## Cricetulus griseus Xpo5 – Exportin-5 [G3HYU7]

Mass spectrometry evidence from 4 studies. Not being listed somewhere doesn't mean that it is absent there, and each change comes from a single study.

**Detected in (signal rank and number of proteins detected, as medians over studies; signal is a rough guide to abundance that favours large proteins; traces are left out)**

- CHO-K1 cells; #610 of 4400 (3 studies, 120 to 750)
- CHO-K1GS cells; #1000 of 4700 (1 study)
- CHO cells; #680 of 1100 (1 study)